== Signal peptidase complex catalytic subunit SEC11 (EOG090X0DWF) in Daphnia magna ==

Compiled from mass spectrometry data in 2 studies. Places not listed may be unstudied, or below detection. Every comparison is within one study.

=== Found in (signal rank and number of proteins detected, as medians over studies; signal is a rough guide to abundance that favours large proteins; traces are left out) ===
* gut [#360 of 5000 (1 study)]
* whole body [#640 of 4400 (1 study)]
* whole organism [#890 of 2300 (1 study)]